**BIR1 Chromosomal passenger complex protein BIR1, Saccharomyces cerevisiae [P47134]**

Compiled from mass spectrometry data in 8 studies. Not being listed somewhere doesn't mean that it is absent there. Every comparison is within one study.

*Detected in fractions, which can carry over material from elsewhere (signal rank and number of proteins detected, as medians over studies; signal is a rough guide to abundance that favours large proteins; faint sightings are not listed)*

- cultured cells, 78,000 g pellet: #560 of 2800 (1 study)

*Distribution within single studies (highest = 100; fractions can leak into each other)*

- fractions of cultured cells: ER membranes, Rtn1 immunoisolation 100, carbonate-washed membranes 48, crude membranes 45, whole 20
- fractions of cultured cells: 78,000 g pellet 100

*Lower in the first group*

- rrp6 deletion vs wild type, both naive — Saccharomyces cerevisiae BY4741 rrp6 deletion cells vs Saccharomyces cerevisiae BY4741 wild-type cells — 1.9× (n=4)

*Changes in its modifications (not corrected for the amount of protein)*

- S263 phosphorylation (P47134): starvation vs exponential growth — Saccharomyces cerevisiae BY4741 cells — 3.2× lower (n=2)
- S383 phosphorylation (P47134): starvation vs exponential growth — Saccharomyces cerevisiae BY4741 cells — 14× lower (n=2)
- S477 phosphorylation (P47134): 8 days of starvation vs exponential growth, both untreated — Saccharomyces cerevisiae cells grown in SD medium — 3.2× lower (n=3)
- S477 phosphorylation (P47134): starvation vs exponential growth — Saccharomyces cerevisiae BY4741 cells — 3.8× lower (n=2)
- S508 phosphorylation (P47134): 80 min (anaphase I) vs 50 min (metaphase I) after prophase I release — meiotic Saccharomyces cerevisiae SK1 GAL-NDT80 GAL4.ER cells synchronised by prophase I arrest and release — 2.1× lower (n=2)
- S524 phosphorylation (P47134): heat shock vs exponential growth, both untreated — Saccharomyces cerevisiae cells grown in SD medium — 5.3× lower (n=3)
- S552 phosphorylation (P47134): starvation vs exponential growth — Saccharomyces cerevisiae BY4741 cells — 3.2× lower (n=2)
- S730 phosphorylation (P47134): nitrogen starvation vs exponential growth, wild type — Saccharomyces cerevisiae wild-type cells grown in synthetic dextrose complete medium — 1.6× lower (n=6)
- S800 phosphorylation (P47134): nitrogen starvation vs exponential growth, wild type — Saccharomyces cerevisiae wild-type cells grown in synthetic dextrose complete medium — 1.9× lower (n=6)
- S819 phosphorylation (P47134): rapamycin for 1 h vs untreated, in npr1 deletion cells — Saccharomyces cerevisiae cells grown in synthetic dextrose complete medium — 1.5× higher (n=3)
- S821 phosphorylation (P47134): nitrogen starvation vs exponential growth, wild type — Saccharomyces cerevisiae wild-type cells grown in synthetic dextrose complete medium — 6.3× lower (n=6)
- T488 phosphorylation (P47134): nitrogen starvation vs exponential growth, wild type — Saccharomyces cerevisiae wild-type cells grown in synthetic dextrose complete medium — 2.3× lower (n=6)
- T604 phosphorylation (P47134): nitrogen starvation vs exponential growth, wild type — Saccharomyces cerevisiae wild-type cells grown in synthetic dextrose complete medium — 2× lower (n=6)
- T694 and/or S696 phosphorylation (P47134): heat shock vs exponential growth, both untreated — Saccharomyces cerevisiae cells grown in SD medium — quantified only in exponential untreated (n=3)
- T694 and/or S696 phosphorylation (P47134): nitrogen starvation vs exponential growth, wild type — Saccharomyces cerevisiae wild-type cells grown in synthetic dextrose complete medium — 1.5× lower (n=6)
- T722 phosphorylation (P47134): nitrogen starvation vs exponential growth, wild type — Saccharomyces cerevisiae wild-type cells grown in synthetic dextrose complete medium — 1.9× lower (n=6)
- T777 phosphorylation (P47134): nitrogen starvation vs exponential growth, wild type — Saccharomyces cerevisiae wild-type cells grown in synthetic dextrose complete medium — 2.9× lower (n=6)